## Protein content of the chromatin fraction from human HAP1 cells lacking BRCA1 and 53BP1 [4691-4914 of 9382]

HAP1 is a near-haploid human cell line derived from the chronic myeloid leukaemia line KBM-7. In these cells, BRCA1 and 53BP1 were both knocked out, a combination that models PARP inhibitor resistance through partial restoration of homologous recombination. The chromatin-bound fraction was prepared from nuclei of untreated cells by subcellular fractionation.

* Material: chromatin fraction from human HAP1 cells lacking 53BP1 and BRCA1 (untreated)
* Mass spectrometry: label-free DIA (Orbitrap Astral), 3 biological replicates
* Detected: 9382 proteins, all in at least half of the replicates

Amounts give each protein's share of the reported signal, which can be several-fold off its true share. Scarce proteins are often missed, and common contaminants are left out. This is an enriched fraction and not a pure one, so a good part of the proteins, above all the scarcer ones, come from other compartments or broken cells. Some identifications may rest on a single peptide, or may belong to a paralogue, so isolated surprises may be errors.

4691. ZBTB10: 22 ppm, annotated in: nucleus
4692. SYTL4: 22 ppm, annotated in: membrane and cell membrane
4693. NDUFB3: 22 ppm, annotated in: mitochondrion
4694. CCDC180: 21 ppm
4695. COG2: 21 ppm, annotated in: Golgi
4696. SMAD2: 21 ppm, annotated in: cytoplasm and nucleus
4697. ZCCHC3: 21 ppm, annotated in: cytoplasm
4698. MAP3K20: 21 ppm, annotated in: cytoplasm and nucleus
4699. DHX35: 21 ppm
4700. KHDC4: 21 ppm, annotated in: nucleus and cytoplasm
4701. MTFP1: 21 ppm, annotated in: mitochondrion
4702. TFDP1: 21 ppm, annotated in: nucleus and cytoplasm
4703. THTPA: 21 ppm, annotated in: cytoplasm
4704. MPDZ: 21 ppm, annotated in: cell membrane and apical cell membrane
4705. RNF25: 21 ppm, annotated in: cytoplasm
4706. ZFP91: 21 ppm, annotated in: nucleus
4707. RFLNB: 21 ppm, annotated in: cytoplasm and cytoskeleton
4708. TTC5: 21 ppm, annotated in: nucleus and cytoplasm
4709. RAB11FIP5: 21 ppm, annotated in: cytoplasm and recycling endosome membrane
4710. CYB5R1: 21 ppm, annotated in: membrane
4711. ACSF3: 21 ppm, annotated in: mitochondrion
4712. AMMECR1L/AMMECR1: 21 ppm
4713. PER3: 21 ppm, annotated in: cytoplasm and nucleus
4714. STX5: 21 ppm, annotated in: endoplasmic reticulum and Golgi
4715. ARID3A: 21 ppm, annotated in: nucleus and cytoplasm
4716. AMZ2: 21 ppm
4717. GTF2H1: 21 ppm, annotated in: nucleus
4718. NAA30: 21 ppm, annotated in: cytoplasm and nucleus
4719. APAF1: 21 ppm, annotated in: cytoplasm
4720. TP53I11: 21 ppm, annotated in: membrane
4721. NUFIP2: 21 ppm, annotated in: nucleus and cytoplasm
4722. ZNF428: 21 ppm
4723. SLU7: 21 ppm, annotated in: nucleus and cytoplasm
4724. KATNB1: 21 ppm, annotated in: cytoplasm and cytoskeleton
4725. SNX14: 21 ppm, annotated in: lysosome and late endosome membrane
4726. LRCH2: 21 ppm
4727. PPM1F: 21 ppm
4728. PIP5K1A: 21 ppm, annotated in: cell membrane and cytoplasm
4729. HAUS5: 21 ppm, annotated in: cytoplasm and cytoskeleton
4730. FDX2: 21 ppm, annotated in: mitochondrion
4731. DNAJC1: 21 ppm, annotated in: endoplasmic reticulum and nucleus
4732. TTC14: 21 ppm
4733. CHML: 21 ppm, annotated in: cytoplasm and cytosol
4734. COMT: 21 ppm, annotated in: cytoplasm and cell membrane
4735. R3HCC1: 21 ppm
4736. C15orf40: 21 ppm
4737. CHCHD3: 21 ppm, annotated in: mitochondrion and cytoplasm
4738. ABCC11: 21 ppm, found in 2 of 3, annotated in: cell membrane and vacuole
4739. TMEM128: 21 ppm, annotated in: membrane
4740. AKAP13: 21 ppm, annotated in: cytoplasm and cytosol
4741. EMSY: 21 ppm, annotated in: nucleus
4742. MTFR2: 21 ppm, annotated in: mitochondrion
4743. PJA1: 21 ppm
4744. AGK: 21 ppm, annotated in: mitochondrion
4745. SLC33A1: 21 ppm, annotated in: endoplasmic reticulum
4746. CTCF: 21 ppm, annotated in: nucleus and nucleoplasm
4747. RNF14: 21 ppm, annotated in: cytoplasm and nucleus
4748. UBAC1: 21 ppm, annotated in: cytoplasm
4749. TNRC18: 21 ppm
4750. TAF1/TAF1L: 21 ppm, annotated in: nucleus
4751. NCOA6: 21 ppm, annotated in: nucleus
4752. NDUFA11: 21 ppm, annotated in: mitochondrion
4753. POLE2: 21 ppm, annotated in: nucleus
4754. RYBP: 21 ppm, annotated in: nucleus and cytoplasm
4755. LCOR: 21 ppm, annotated in: nucleus
4756. TBC1D10A: 21 ppm, annotated in: cell projection and microvillus
4757. AEBP2: 21 ppm, annotated in: nucleus
4758. B3GALT6: 21 ppm, annotated in: Golgi
4759. TRMT61B: 21 ppm, annotated in: mitochondrion
4760. PPFIA2/PPFIA1: 21 ppm, annotated in: cytoplasm and cell surface
4761. LAMB2: 21 ppm, annotated in: secreted and extracellular space
4762. ADAM15: 21 ppm, annotated in: endomembrane system and cell junction
4763. MCM3AP: 21 ppm, annotated in: nucleus and nuclear pore complex
4764. PTCD2: 21 ppm, annotated in: mitochondrion
4765. DACH1: 21 ppm, annotated in: nucleus
4766. SIN3B: 21 ppm, annotated in: nucleus
4767. AFF4: 21 ppm, annotated in: nucleus and chromosome
4768. PPOX: 21 ppm, annotated in: mitochondrion
4769. AGPAT1: 21 ppm, annotated in: endoplasmic reticulum
4770. STRIP1: 21 ppm, annotated in: cytoplasm
4771. NCKIPSD: 21 ppm, annotated in: nucleus
4772. HABP4: 21 ppm, annotated in: nucleus and cytoplasm
4773. TRAF2: 21 ppm, annotated in: cytoplasm
4774. PTPRS: 21 ppm, annotated in: cell membrane and cell projection
4775. GOLPH3L: 21 ppm, annotated in: Golgi
4776. PTPRA/PTPRE: 21 ppm, annotated in: cell membrane and cell junction
4777. LGALS3: 21 ppm, annotated in: cytoplasm and nucleus
4778. KLHL22/KLHDC8B/KLHDC8A: 21 ppm, annotated in: cytoplasm and cytosol
4779. CENPI: 21 ppm, annotated in: nucleus and chromosome
4780. DDHD2: 21 ppm, annotated in: cytoplasm and cytosol
4781. P3H3: 21 ppm, annotated in: endoplasmic reticulum
4782. GNG12: 21 ppm, annotated in: cell membrane
4783. STX3: 21 ppm, annotated in: apical cell membrane and nucleus
4784. RAP1B: 21 ppm, annotated in: cell membrane and cytoplasm
4785. CHMP7: 21 ppm, annotated in: cytoplasm and nucleus
4786. TATDN1: 21 ppm, annotated in: nucleus
4787. FAM91A1: 21 ppm, annotated in: Golgi and cytoplasmic vesicle
4788. MED18: 21 ppm, annotated in: nucleus
4789. CKAP2L: 21 ppm, annotated in: cytoplasm and cytoskeleton
4790. VPS39: 21 ppm, annotated in: cytoplasm and lysosome
4791. CXADR: 21 ppm, annotated in: cell membrane and basolateral cell membrane
4792. PRPF39: 21 ppm, annotated in: nucleus
4793. PRRC2B: 21 ppm
4794. NUFIP1: 21 ppm, annotated in: nucleus
4795. SLC39A3: 21 ppm, annotated in: cell membrane and apical cell membrane
4796. GAN: 21 ppm, annotated in: cytoplasm and cytoskeleton
4797. GLTP: 21 ppm, annotated in: cytoplasm
4798. CCDC28B: 21 ppm, annotated in: cytoplasm and cytoskeleton
4799. GLCE: 21 ppm, annotated in: Golgi
4800. TFB2M: 21 ppm, annotated in: mitochondrion
4801. SKA3: 20 ppm, annotated in: cytoplasm and cytoskeleton
4802. PIP4K2B: 20 ppm, annotated in: endoplasmic reticulum and cell membrane
4803. EPB41L1: 20 ppm, annotated in: cytoplasm and cytoskeleton
4804. VEZT: 20 ppm, annotated in: cell membrane and cell projection
4805. DNM1: 20 ppm, annotated in: cell membrane and membrane
4806. SLC5A6: 20 ppm, annotated in: cell membrane and apical cell membrane
4807. CCDC88A: 20 ppm, annotated in: cell membrane and cytoplasm
4808. RHBDF2: 20 ppm, annotated in: endoplasmic reticulum and cell membrane
4809. PUS3: 20 ppm, annotated in: nucleus
4810. CENPU: 20 ppm, annotated in: cytoplasm and nucleus
4811. MRM3: 20 ppm, annotated in: mitochondrion
4812. SLC4A7: 20 ppm, annotated in: basolateral cell membrane and apical cell membrane
4813. RAB5IF: 20 ppm, annotated in: endoplasmic reticulum and mitochondrion
4814. PCIF1: 20 ppm, annotated in: nucleus
4815. PPP1R13B: 20 ppm, annotated in: cytoplasm and nucleus
4816. MYO5C/MYO5B/MYO5A: 20 ppm
4817. HMG20B: 20 ppm, annotated in: nucleus and chromosome
4818. PUM2: 20 ppm, annotated in: cytoplasm and cytoplasmic granule
4819. IP6K1: 20 ppm, annotated in: cytoplasm and nucleus
4820. KIAA0319L: 20 ppm, annotated in: cytoplasmic granule membrane and Golgi
4821. ZMIZ2/ZMIZ1: 20 ppm, annotated in: nucleus
4822. RALB: 20 ppm, annotated in: cell membrane and midbody
4823. CYBC1: 20 ppm, annotated in: endoplasmic reticulum
4824. GPAT3: 20 ppm, annotated in: endoplasmic reticulum
4825. PNKP: 20 ppm, annotated in: nucleus and chromosome
4826. NCOR2: 20 ppm, annotated in: nucleus
4827. ENOSF1: 20 ppm, annotated in: mitochondrion
4828. TTC38: 20 ppm
4829. USP27X/USP22: 20 ppm, annotated in: cytoplasm and cytosol
4830. XXYLT1: 20 ppm, annotated in: endoplasmic reticulum
4831. MAEA: 20 ppm, annotated in: cytoplasm and nucleus
4832. SGTB: 20 ppm
4833. SLFN5/SLFN13/SLFN11: 20 ppm
4834. GPR107: 20 ppm, annotated in: cell membrane and Golgi
4835. C4A/C4B: 20 ppm, annotated in: secreted and synapse
4836. PAN2: 20 ppm, annotated in: cytoplasm and p-body
4837. FBXO33: 20 ppm
4838. CCZ1B/CCZ1: 20 ppm, annotated in: lysosome
4839. BLOC1S2: 20 ppm, annotated in: cytoplasm and cytoskeleton
4840. ACAD10: 20 ppm
4841. ORC6: 20 ppm, annotated in: nucleus
4842. GTF2B: 20 ppm, annotated in: nucleus and chromosome
4843. ISCA2: 20 ppm, annotated in: mitochondrion
4844. PAXIP1: 20 ppm, annotated in: nucleus and chromosome
4845. NF2: 20 ppm, annotated in: cell projection and filopodium membrane
4846. NDUFAF6: 20 ppm, annotated in: mitochondrion and cytoplasm
4847. ST6GAL1: 20 ppm, annotated in: Golgi and secreted
4848. TTL: 20 ppm
4849. GLUD2: 20 ppm, annotated in: mitochondrion
4850. IFT57: 20 ppm, annotated in: cell projection and cilium
4851. ACAD8: 20 ppm, annotated in: mitochondrion
4852. TIMM21: 20 ppm, annotated in: mitochondrion
4853. MSRA: 20 ppm, annotated in: mitochondrion and cytoplasm
4854. SMURF2: 20 ppm, annotated in: nucleus and cytoplasm
4855. BMP2K: 20 ppm, annotated in: nucleus
4856. RAD51C: 20 ppm, annotated in: nucleus and cytoplasm
4857. DLG4/DLG1: 20 ppm, annotated in: cell membrane and postsynaptic density
4858. NAB1/NAB2: 20 ppm, annotated in: nucleus
4859. RIOK1: 20 ppm, annotated in: cytoplasm and cytosol
4860. CENPW: 20 ppm, annotated in: nucleus and chromosome
4861. MITF/TFEB: 20 ppm, annotated in: nucleus and cytoplasm
4862. MAP7D1: 20 ppm, annotated in: cytoplasm and cytoskeleton
4863. METTL9: 20 ppm, annotated in: endoplasmic reticulum and mitochondrion
4864. MMS22L: 20 ppm, annotated in: nucleus and chromosome
4865. MOB2: 20 ppm, annotated in: nucleus and cytoplasm
4866. GMPPA: 20 ppm, annotated in: cytoplasm
4867. CNNM3: 20 ppm, annotated in: cell membrane
4868. PI4K2B: 20 ppm, annotated in: cytoplasm and cytosol
4869. DGUOK: 20 ppm, annotated in: mitochondrion
4870. TRIP4: 20 ppm, annotated in: nucleus and cytoplasm
4871. OTUD4: 20 ppm, annotated in: cytoplasm and nucleus
4872. STAMBPL1: 20 ppm
4873. ADGRE5/ADGRE2: 20 ppm, annotated in: cell membrane and secreted
4874. CRLF3: 20 ppm, annotated in: cytoplasm
4875. DENND4C: 20 ppm, annotated in: cytoplasmic vesicle membrane and cell membrane
4876. ZNRF2: 20 ppm, annotated in: endosome membrane and lysosome
4877. NRF1: 20 ppm, annotated in: nucleus
4878. UPP1: 20 ppm
4879. ATG5: 20 ppm, annotated in: cytoplasm and preautophagosomal structure membrane
4880. FOCAD: 20 ppm, annotated in: cell junction and focal adhesion
4881. DHRS11: 20 ppm, annotated in: secreted
4882. PCCA: 20 ppm, annotated in: mitochondrion
4883. UBE2J1: 20 ppm, annotated in: endoplasmic reticulum
4884. ATG4B: 20 ppm, annotated in: cytoplasm and cytosol
4885. WDR13: 20 ppm, annotated in: nucleus
4886. MB21D2: 20 ppm
4887. CLASRP: 20 ppm, annotated in: nucleus
4888. FHAD1: 20 ppm, annotated in: cell projection and cilium
4889. CHTF18: 20 ppm, annotated in: nucleus
4890. CSNK1G3: 20 ppm, annotated in: cytoplasm
4891. AMDHD2: 20 ppm
4892. PNKD: 20 ppm, annotated in: cell membrane and mitochondrion
4893. MRTFB: 20 ppm, annotated in: nucleus
4894. UBIAD1: 20 ppm, annotated in: endoplasmic reticulum and Golgi
4895. MSL1: 20 ppm, annotated in: nucleus and nucleoplasm
4896. RNF13: 20 ppm, annotated in: endoplasmic reticulum and late endosome membrane
4897. TBCEL: 20 ppm, annotated in: cytoplasm and cytoskeleton
4898. FAM210A: 20 ppm, annotated in: membrane and mitochondrion
4899. ANKRD46: 20 ppm, annotated in: membrane
4900. BORCS6: 20 ppm, annotated in: lysosome
4901. SMYD2: 20 ppm, annotated in: cytoplasm and cytosol
4902. PSTPIP2: 20 ppm, annotated in: cytoplasm and membrane
4903. MTRR: 20 ppm, annotated in: cytoplasm
4904. PLXNA3/PLXNA1: 20 ppm, annotated in: cell membrane
4905. GON4L/YY1AP1: 20 ppm, annotated in: nucleus
4906. CEBPZOS: 20 ppm, annotated in: mitochondrion
4907. NFIC: 20 ppm, annotated in: nucleus
4908. EHBP1: 20 ppm, annotated in: cytoplasm and membrane
4909. IFRD2: 20 ppm
4910. SEC22A: 20 ppm, annotated in: endoplasmic reticulum
4911. DSCC1: 20 ppm, annotated in: nucleus
4912. NSUN3: 20 ppm, annotated in: mitochondrion
4913. PEX6: 19 ppm, annotated in: cytoplasm and cytosol
4914. ZNHIT2: 19 ppm